== rhoaa (Rho-related GTP-binding protein RhoA-A), Danio rerio [Q6NUX8] ==

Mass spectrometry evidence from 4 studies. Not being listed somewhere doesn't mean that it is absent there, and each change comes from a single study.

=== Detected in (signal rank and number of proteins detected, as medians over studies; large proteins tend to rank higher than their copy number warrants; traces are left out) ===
- larva	rank 720 of 6000 (1 study)
- ventricle	rank 740 of 5000 (1 study)
- atrium	rank 840 of 5300 (1 study)
- larval trunk	rank 1800 of 5700 (1 study)
- embryo	rank 2900 of 7700 (1 study)